DNA-directed RNA polymerase subunit (NCU01638), Neurospora crassa

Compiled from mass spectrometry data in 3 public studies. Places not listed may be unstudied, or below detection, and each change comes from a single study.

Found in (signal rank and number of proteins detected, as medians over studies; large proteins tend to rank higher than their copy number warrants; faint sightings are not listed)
- conidia; #470 of 3600 (1 study)
- mycelium; #620 of 3600 (1 study)
- cultured cells; #580 of 3200 (2 studies, 280 to 880)